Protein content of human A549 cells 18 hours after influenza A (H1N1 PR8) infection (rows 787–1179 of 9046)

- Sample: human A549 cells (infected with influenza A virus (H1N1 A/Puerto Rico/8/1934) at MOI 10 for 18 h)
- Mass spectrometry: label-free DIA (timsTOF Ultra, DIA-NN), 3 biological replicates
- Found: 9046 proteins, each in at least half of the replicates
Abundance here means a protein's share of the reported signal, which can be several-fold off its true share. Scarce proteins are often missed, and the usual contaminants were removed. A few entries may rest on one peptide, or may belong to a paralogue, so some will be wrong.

gene name	protein	abundance (ppm)
DNM1	Dynamin-1	260
MYG1	MYG1 exonuclease	260
ARPC1B	Actin-related protein 2/3 complex subunit 1B	260
RAB35	Ras-related protein Rab-35	260
HMGB3	High mobility group protein B3	260
U2AF1	Splicing factor U2AF 35 kDa subunit	260
DHRS11	Dehydrogenase/reductase SDR family member 11	260
ATP1A1	Sodium/potassium-transporting ATPase subunit alpha-1	260
ABCE1	ATP-binding cassette sub-family E member 1	260
SUCLG2	Succinate--CoA ligase [GDP-forming] subunit beta, mitochondrial	260
FARSB	Phenylalanine--tRNA ligase beta subunit	260
KARS1	Lysine--tRNA ligase	260
CYCS	Cytochrome c	260
PTMA	Prothymosin alpha	260
COPZ1	Coatomer subunit zeta-1	260
DSG2	Desmoglein-2	260
TNPO1	Transportin-1	260
NAXE	NAD(P)H-hydrate epimerase	260
SPCS2	Signal peptidase complex subunit 2	260
GGT1	Glutathione hydrolase 1 proenzyme	260
PCMT1	Protein-L-isoaspartate(D-aspartate) O-methyltransferase	260
NCEH1	Neutral cholesterol ester hydrolase 1	260
DARS1	Aspartate--tRNA ligase, cytoplasmic	260
TFRC	Transferrin receptor protein 1	260
AP2M1	AP-2 complex subunit mu	250
FARSA	Phenylalanine--tRNA ligase alpha subunit	250
GCN1	Stalled ribosome sensor GCN1	250
SCP2	Sterol carrier protein 2	250
GNG12	Guanine nucleotide-binding protein G(I)/G(S)/G(O) subunit gamma-12	250
RECQL	ATP-dependent DNA helicase Q1	250
STT3A	Dolichyl-diphosphooligosaccharide--protein glycosyltransferase subunit STT3A	250
G3BP1	Ras GTPase-activating protein-binding protein 1	250
CHMP4B	Charged multivesicular body protein 4b	250
SEC11A	Signal peptidase complex catalytic subunit SEC11A	250
SSR3	Translocon-associated protein subunit gamma	250
SSR1	Translocon-associated protein subunit alpha	250
CYB5R3	NADH-cytochrome b5 reductase 3	250
VPS29	Vacuolar protein sorting-associated protein 29	250
PACSIN2	Protein kinase C and casein kinase substrate in neurons protein 2	250
AIMP1	Aminoacyl tRNA synthase complex-interacting multifunctional protein 1	250
PSMD5	26S proteasome non-ATPase regulatory subunit 5	250
IFITM3	Interferon-induced transmembrane protein 3	250
HACD3	Very-long-chain (3R)-3-hydroxyacyl-CoA dehydratase 3	250
RRM1	Ribonucleoside-diphosphate reductase large subunit	250
SF3A3	Splicing factor 3A subunit 3	250
NTPCR	Cancer-related nucleoside-triphosphatase	250
RANBP2	E3 SUMO-protein ligase RanBP2	250
HDLBP	Vigilin	250
EFL1	Elongation factor-like GTPase 1	250
PSMD6	26S proteasome non-ATPase regulatory subunit 6	250
CFL2	Cofilin-2	250
LETM1	Mitochondrial proton/calcium exchanger protein	250
NDUFS8	NADH dehydrogenase [ubiquinone] iron-sulfur protein 8, mitochondrial	250
RTN4	Reticulon-4	250
ARHGAP26	Rho GTPase-activating protein 26	240
STOML2	Stomatin-like protein 2, mitochondrial	240
TUBB3	Tubulin beta-3 chain	240
MRPL12	Large ribosomal subunit protein bL12m	240
GDI1	Rab GDP dissociation inhibitor alpha	240
FDXR	NADPH:adrenodoxin oxidoreductase, mitochondrial	240
NDUFA9	NADH dehydrogenase [ubiquinone] 1 alpha subcomplex subunit 9, mitochondrial	240
IMPA1	Inositol monophosphatase 1	240
ALDH18A1	Delta-1-pyrroline-5-carboxylate synthase	240
CORO1B	Coronin-1B	240
PSMD9	26S proteasome non-ATPase regulatory subunit 9	240
DNAJA2	DnaJ homolog subfamily A member 2	240
RPA2	Replication protein A 32 kDa subunit	240
HSD17B11	Estradiol 17-beta-dehydrogenase 11	240
GGCT	Gamma-glutamylcyclotransferase	240
H3-7	Histone H3-7	240
DNAJB1	DnaJ homolog subfamily B member 1	240
ARCN1	Coatomer subunit delta	240
PSMC4	26S proteasome regulatory subunit 6B	240
TAF15	TATA-binding protein-associated factor 2N	240
NSF	Vesicle-fusing ATPase	240
ISG20	Interferon-stimulated gene 20 kDa protein	240
PHGDH	D-3-phosphoglycerate dehydrogenase	240
CYRIB	CYFIP-related Rac1 interactor B	240
HSPBP1	Hsp70-binding protein 1	240
CYC1	Cytochrome c1, heme protein, mitochondrial	240
RALY	RNA-binding protein Raly	240
BROX	BRO1 domain-containing protein BROX	240
PSMB4	Proteasome subunit beta type-4	240
EIF2A	Eukaryotic translation initiation factor 2A	240
RHOC	Rho-related GTP-binding protein RhoC	240
ATP2B1	Plasma membrane calcium-transporting ATPase 1	240
CAT	Catalase	240
RPL29	Large ribosomal subunit protein eL29	240
SNX5	Sorting nexin-5	240
EIF2S3	Eukaryotic translation initiation factor 2 subunit 3	240
CPNE1	Copine-1	240
NAA15	N-alpha-acetyltransferase 15, NatA auxiliary subunit	240
VPS26A	Vacuolar protein sorting-associated protein 26A	240
PSMF1	Proteasome inhibitor PI31 subunit	240
RANGAP1	Ran GTPase-activating protein 1	240
CIRBP	Cold-inducible RNA-binding protein	240
GNAS	Guanine nucleotide-binding protein G(s) subunit alpha isoforms XLas	240
NUDT21	Cleavage and polyadenylation specificity factor subunit 5	240
NUCB2	Nucleobindin-2	240
HNRNPH2	Heterogeneous nuclear ribonucleoprotein H2	240
RPL32	Large ribosomal subunit protein eL32	240
KATNAL2	Katanin p60 ATPase-containing subunit A-like 2	230
UBE2M	NEDD8-conjugating enzyme Ubc12	230
RAB6A	Ras-related protein Rab-6A	230
DNM3	Dynamin-3	230
UQCRB	Cytochrome b-c1 complex subunit 7	230
CUL4B	Cullin-4B	230
DDX1	ATP-dependent RNA helicase DDX1	230
TOP1	DNA topoisomerase 1	230
HSD17B10	3-hydroxyacyl-CoA dehydrogenase type-2	230
SLK	STE20-like serine/threonine-protein kinase	230
FKBP10	Peptidyl-prolyl cis-trans isomerase FKBP10	230
PGAM5	Serine/threonine-protein phosphatase PGAM5, mitochondrial	230
BOLA2	BolA-like protein 2	230
CCDC93	Coiled-coil domain-containing protein 93	230
KTN1	Kinectin	230
GSN	Gelsolin	230
NDUFA10	NADH dehydrogenase [ubiquinone] 1 alpha subcomplex subunit 10, mitochondrial	230
ME1	NADP-dependent malic enzyme	230
NIBAN2	Protein Niban 2	230
TRIM25	E3 ubiquitin/ISG15 ligase TRIM25	230
FAM162A	Protein FAM162A	230
SARNP	SAP domain-containing ribonucleoprotein	230
VPS35	Vacuolar protein sorting-associated protein 35	230
CAMK2D	Calcium/calmodulin-dependent protein kinase type II subunit delta	230
BANF1	Barrier-to-autointegration factor	230
EFTUD2	116 kDa U5 small nuclear ribonucleoprotein component	230
ATXN2L	Ataxin-2-like protein	230
SKP1	S-phase kinase-associated protein 1	230
FDPS	Farnesyl pyrophosphate synthase	230
CRKL	Crk-like protein	230
NLN	Neurolysin, mitochondrial	230
DCTN2	Dynactin subunit 2	230
ERP44	Endoplasmic reticulum resident protein 44	230
NAE1	NEDD8-activating enzyme E1 regulatory subunit	230
AK4	Adenylate kinase 4, mitochondrial	230
FHL1	Four and a half LIM domains protein 1	220
CD47	Leukocyte surface antigen CD47	220
SDCBP	Syntenin-1	220
MACROH2A1	Core histone macro-H2A.1	220
DIS3	Exosome complex exonuclease RRP44	220
ACP1	Low molecular weight phosphotyrosine protein phosphatase	220
GART	Trifunctional purine biosynthetic protein adenosine-3	220
NDUFB10	NADH dehydrogenase [ubiquinone] 1 beta subcomplex subunit 10	220
MGST3	Glutathione S-transferase 3, mitochondrial	220
TRA2B	Transformer-2 protein homolog beta	220
DPP3	Dipeptidyl peptidase 3	220
SRM	Spermidine synthase	220
UBE2V1	Ubiquitin-conjugating enzyme E2 variant 1	220
NOP16	Nucleolar protein 16	220
TMOD3	Tropomodulin-3	220
RCC1	Regulator of chromosome condensation	220
NOP58	Nucleolar protein 58	220
OCIAD1	OCIA domain-containing protein 1	220
REXO2	Oligoribonuclease, mitochondrial	220
KIF5B	Kinesin-1 heavy chain	220
NUP93	Nuclear pore complex protein Nup93	220
GFPT1	Glutamine--fructose-6-phosphate aminotransferase [isomerizing] 1	220
PFAS	Phosphoribosylformylglycinamidine synthase	220
IARS2	Isoleucine--tRNA ligase, mitochondrial	220
DYNLRB1	Dynein light chain roadblock-type 1	220
IL18	Interleukin-18	220
SF3A1	Splicing factor 3A subunit 1	220
AK3	GTP:AMP phosphotransferase AK3, mitochondrial	220
TPM2	Tropomyosin beta chain	220
TPD52	Tumor protein D52	220
EIF5B	Eukaryotic translation initiation factor 5B	210
MRTO4	mRNA turnover protein 4 homolog	210
TIPRL	TIP41-like protein	210
UBLCP1	Ubiquitin-like domain-containing CTD phosphatase 1	210
NHERF1	Na(+)/H(+) exchange regulatory cofactor NHE-RF1	210
IDE	Insulin-degrading enzyme	210
TMEM97	Sigma intracellular receptor 2	210
IST1	IST1 homolog	210
ZMPSTE24	CAAX prenyl protease 1 homolog	210
SDHB	Succinate dehydrogenase [ubiquinone] iron-sulfur subunit, mitochondrial	210
GOT1	Aspartate aminotransferase, cytoplasmic	210
HIBADH	3-hydroxyisobutyrate dehydrogenase, mitochondrial	210
SP100	Nuclear autoantigen Sp-100	210
MID1	E3 ubiquitin-protein ligase Midline-1	210
GSS	Glutathione synthetase	210
TOMM70	Mitochondrial import receptor subunit TOM70	210
DYNC1I2	Cytoplasmic dynein 1 intermediate chain 2	210
TIMM10	Mitochondrial import inner membrane translocase subunit Tim10	210
EFCAB5	EF-hand calcium-binding domain-containing protein 5	210
HDGFL2	Hepatoma-derived growth factor-related protein 2	210
DUSP3	Dual specificity protein phosphatase 3	210
ALDH7A1	Alpha-aminoadipic semialdehyde dehydrogenase	210
USP14	Ubiquitin carboxyl-terminal hydrolase 14	210
PTCD3	Small ribosomal subunit protein mS39	210
BLMH	Bleomycin hydrolase	210
PSMA2	Proteasome subunit alpha type-2	210
PAPSS2	Bifunctional 3'-phosphoadenosine 5'-phosphosulfate synthase 2	210
METAP1	Methionine aminopeptidase 1	210
RTN3	Reticulon-3	210
LXN	Latexin	210
NUDT5	ADP-sugar pyrophosphatase	210
NHP2	H/ACA ribonucleoprotein complex subunit 2	210
GPX8	Probable glutathione peroxidase 8	210
PBDC1	Protein PBDC1	210
SGTA	Small glutamine-rich tetratricopeptide repeat-containing protein alpha	210
JPT1	Jupiter microtubule associated homolog 1	210
SF3B4	Splicing factor 3B subunit 4	210
NAA10	N-alpha-acetyltransferase 10	200
PRMT5	Protein arginine N-methyltransferase 5	200
SLC25A11	Mitochondrial 2-oxoglutarate/malate carrier protein	200
CALD1	Caldesmon	200
PLOD2	Procollagen-lysine,2-oxoglutarate 5-dioxygenase 2	200
SF3B1	Splicing factor 3B subunit 1	200
RNPS1	RNA-binding protein with serine-rich domain 1	200
RPL14	Large ribosomal subunit protein eL14	200
RNF213	E3 ubiquitin-protein ligase RNF213	200
COMT	Catechol O-methyltransferase	200
UBE2K	Ubiquitin-conjugating enzyme E2 K	200
HADH	Hydroxyacyl-coenzyme A dehydrogenase, mitochondrial	200
IDH3B	Isocitrate dehydrogenase [NAD] subunit beta, mitochondrial	200
USP37	Ubiquitin carboxyl-terminal hydrolase 37	200
ADSS2	Adenylosuccinate synthetase isozyme 2	200
NT5C3A	Cytosolic 5'-nucleotidase 3A	200
NMT1	Glycylpeptide N-tetradecanoyltransferase 1	200
ATP6V1B2	V-type proton ATPase subunit B, brain isoform	200
IGF2BP1	Insulin-like growth factor 2 mRNA-binding protein 1	200
RAB34	Ras-related protein Rab-34	200
ARHGAP1	Rho GTPase-activating protein 1	200
RRP12	RRP12-like protein	200
SF3B6	Splicing factor 3B subunit 6	200
NSUN2	RNA cytosine C(5)-methyltransferase NSUN2	200
NDUFA13	NADH dehydrogenase [ubiquinone] 1 alpha subcomplex subunit 13	200
ORC3	Origin recognition complex subunit 3	200
VBP1	Prefoldin subunit 3	200
EPB41L2	Band 4.1-like protein 2	200
NT5C2	Cytosolic purine 5'-nucleotidase	200
WDR26	WD repeat-containing protein 26	200
SEC13	Protein SEC13 homolog	200
SPCS3	Signal peptidase complex subunit 3	200
TJP1	Tight junction protein 1	200
GNPDA1	Glucosamine-6-phosphate deaminase 1	200
ATF7	Cyclic AMP-dependent transcription factor ATF-7	200
SLC2A1	Solute carrier family 2, facilitated glucose transporter member 1	200
GTF2I	General transcription factor II-I	200
CISD1	CDGSH iron-sulfur domain-containing protein 1	190
TFAM	Transcription factor A, mitochondrial	190
SNRPD1	Small nuclear ribonucleoprotein Sm D1	190
LYPLA1	Acyl-protein thioesterase 1	190
SNX6	Sorting nexin-6	190
PPIL1	Peptidyl-prolyl cis-trans isomerase-like 1	190
AGPS	Alkyldihydroxyacetonephosphate synthase, peroxisomal	190
TPD52L2	Tumor protein D54	190
NIPSNAP1	Protein NipSnap homolog 1	190
PFDN6	Prefoldin subunit 6	190
TST	Thiosulfate sulfurtransferase	190
SRI	Sorcin	190
CMPK1	UMP-CMP kinase	190
H1-10	Histone H1.10	190
SLC25A13	Electrogenic aspartate/glutamate antiporter SLC25A13, mitochondrial	190
COX7A2L	Cytochrome c oxidase subunit 7A2-like, mitochondrial	190
H1-0	Histone H1.0	190
ANP32E	Acidic leucine-rich nuclear phosphoprotein 32 family member E	190
EMC2	ER membrane protein complex subunit 2	190
AP2A2	AP-2 complex subunit alpha-2	190
PRPS1	Ribose-phosphate pyrophosphokinase 1	190
TOR1AIP1	Torsin-1A-interacting protein 1	190
ZNF207	BUB3-interacting and GLEBS motif-containing protein ZNF207	190
ABCC1	Multidrug resistance-associated protein 1	190
CTNND1	Catenin delta-1	190
MARS1	Methionine--tRNA ligase, cytoplasmic	190
ACO2	Aconitate hydratase, mitochondrial	190
APOOL	MICOS complex subunit MIC27	190
ENSA	Alpha-endosulfine	190
NDUFV1	NADH dehydrogenase [ubiquinone] flavoprotein 1, mitochondrial	190
FECH	Ferrochelatase, mitochondrial	190
PRKAA1	5'-AMP-activated protein kinase catalytic subunit alpha-1	190
EIF4G2	Eukaryotic translation initiation factor 4 gamma 2	190
AP2A1	AP-2 complex subunit alpha-1	190
RPA3	Replication protein A 14 kDa subunit	190
ERGIC1	Endoplasmic reticulum-Golgi intermediate compartment protein 1	190
POLR2H	DNA-directed RNA polymerases I, II, and III subunit RPABC3	190
PSMD7	26S proteasome non-ATPase regulatory subunit 7	190
HPGD	15-hydroxyprostaglandin dehydrogenase [NAD(+)]	190
TOP2B	DNA topoisomerase 2-beta	190
SUGT1	Protein SGT1 homolog	190
HNRNPUL2	Heterogeneous nuclear ribonucleoprotein U-like protein 2	190
MX1	Interferon-induced GTP-binding protein Mx1	180
LMAN1	Protein ERGIC-53	180
ANXA6	Annexin A6	180
PSMB2	Proteasome subunit beta type-2	180
PTRHD1	Putative peptidyl-tRNA hydrolase PTRHD1	180
JUP	Junction plakoglobin	180
MESD	LRP chaperone MESD	180
PLA2G4A	Cytosolic phospholipase A2	180
SEC23IP	SEC23-interacting protein	180
EPDR1	Mammalian ependymin-related protein 1	180
NDUFS1	NADH-ubiquinone oxidoreductase 75 kDa subunit, mitochondrial	180
MAPK1	Mitogen-activated protein kinase 1	180
RPL37A	Large ribosomal subunit protein eL43	180
ATG7	Ubiquitin-like modifier-activating enzyme ATG7	180
AP1G1	AP-1 complex subunit gamma-1	180
CMBL	Carboxymethylenebutenolidase homolog	180
REEP6	Receptor expression-enhancing protein 6	180
ZNF324	Zinc finger protein 324A	180
PPP2R2A	Serine/threonine-protein phosphatase 2A 55 kDa regulatory subunit B alpha isoform	180
SAFB2	Scaffold attachment factor B2	180
RRAS	Ras-related protein R-Ras	180
LACTB	Serine beta-lactamase-like protein LACTB, mitochondrial	180
RBM39	RNA-binding protein 39	180
APOL2	Apolipoprotein L2	180
STOM	Stomatin	180
YTHDF3	YTH domain-containing family protein 3	180
TAX1BP3	Tax1-binding protein 3	180
SEC23A	Protein transport protein Sec23A	180
MYH10	Myosin-10	180
RAB21	Ras-related protein Rab-21	180
PSPC1	Paraspeckle component 1	180
UFD1	Ubiquitin recognition factor in ER-associated degradation protein 1	180
EHD2	EH domain-containing protein 2	180
LANCL1	Glutathione S-transferase LANCL1	180
SDSL	Serine dehydratase-like	180
DNAJC8	DnaJ homolog subfamily C member 8	180
KDM2A	Lysine-specific demethylase 2A	180
AK6	Adenylate kinase isoenzyme 6	180
PSIP1	PC4 and SFRS1-interacting protein	180
OTUB1	Ubiquitin thioesterase OTUB1	180
GBA1	Lysosomal acid glucosylceramidase	180
PDHA1	Pyruvate dehydrogenase E1 component subunit alpha, somatic form, mitochondrial	180
GET3	ATPase GET3	180
COX7C	Cytochrome c oxidase subunit 7C, mitochondrial	180
PRKCA	Protein kinase C alpha type	180
BZW2	eIF5-mimic protein 1	180
PNN	Pinin	180
SNU13	NHP2-like protein 1	180
UBQLN4	Ubiquilin-4	180
IDI1	Isopentenyl-diphosphate Delta-isomerase 1	180
NSA2	Ribosome biogenesis protein NSA2 homolog	180
POFUT1	GDP-fucose protein O-fucosyltransferase 1	170
TMED5	Transmembrane emp24 domain-containing protein 5	170
TSFM	Elongation factor Ts, mitochondrial	170
CISD2	CDGSH iron-sulfur domain-containing protein 2	170
UBR4	E3 ubiquitin-protein ligase UBR4	170
CLPTM1	Putative lipid scramblase CLPTM1	170
GNS	N-acetylglucosamine-6-sulfatase	170
EIF3M	Eukaryotic translation initiation factor 3 subunit M	170
APEH	Acylamino-acid-releasing enzyme	170
GCLM	Glutamate--cysteine ligase regulatory subunit	170
NDUFS7	NADH dehydrogenase [ubiquinone] iron-sulfur protein 7, mitochondrial	170
DNAJC7	DnaJ homolog subfamily C member 7	170
NDUFB3	NADH dehydrogenase [ubiquinone] 1 beta subcomplex subunit 3	170
QARS1	Glutamine--tRNA ligase	170
GTPBP4	GTP-binding protein 4	170
PRPF8	Pre-mRNA-processing-splicing factor 8	170
CPSF7	Cleavage and polyadenylation specificity factor subunit 7	170
ADAR	Double-stranded RNA-specific adenosine deaminase	170
ESYT1	Extended synaptotagmin-1	170
LRRFIP1	Leucine-rich repeat flightless-interacting protein 1	170
HYOU1	Hypoxia up-regulated protein 1	170
NAA50	N-alpha-acetyltransferase 50	170
GRPEL1	GrpE protein homolog 1, mitochondrial	170
MYO1B	Unconventional myosin-Ib	170
SNRPA	U1 small nuclear ribonucleoprotein A	170
SCAMP1	Secretory carrier-associated membrane protein 1	170
DCTPP1	dCTP pyrophosphatase 1	170
OASL	2'-5'-oligoadenylate synthase-like protein	170
YME1L1	ATP-dependent zinc metalloprotease YME1L1	170
TMEM43	Transmembrane protein 43	170
SHMT1	Serine hydroxymethyltransferase, cytosolic	170
HTATIP2	Protein HTATIP2	170
COPE	Coatomer subunit epsilon	170
USP39	Ubiquitin carboxyl-terminal hydrolase 39	170
MANF	Mesencephalic astrocyte-derived neurotrophic factor	170
CCAR1	Cell division cycle and apoptosis regulator protein 1	170
COA3	Cytochrome c oxidase assembly factor 3 homolog, mitochondrial	170
MCTS1	Malignant T-cell-amplified sequence 1	170
NUBP1	Cytosolic Fe-S cluster assembly factor NUBP1	170
EIF2AK2	Interferon-induced, double-stranded RNA-activated protein kinase	170
PNPO	Pyridoxine-5'-phosphate oxidase	170
GATD3	Glutamine amidotransferase-like class 1 domain-containing protein 3, mitochondrial	170
CTPS1	CTP synthase 1	170
SRP14	Signal recognition particle 14 kDa protein	170
SRRT	Serrate RNA effector molecule homolog	170
LSM3	U6 snRNA-associated Sm-like protein LSm3	170
MIEN1	Migration and invasion enhancer 1	170
TP53I3	Quinone oxidoreductase PIG3	160
CPLX2	Complexin-2	160
PDAP1	28 kDa heat- and acid-stable phosphoprotein	160
GOLGB1	Golgin subfamily B member 1	160
APEX1	DNA repair nuclease/redox regulator APEX1	160
PYCARD	Apoptosis-associated speck-like protein containing a CARD	160
CARS1	Cysteine--tRNA ligase, cytoplasmic	160
CSNK2A1	Casein kinase II subunit alpha	160
DECR1	2,4-dienoyl-CoA reductase [(3E)-enoyl-CoA-producing], mitochondrial	160
RAB1B	Ras-related protein Rab-1B	160
CAD	Multifunctional protein CAD	160
LUC7L3	Luc7-like protein 3	160
HM13	Signal peptide peptidase	160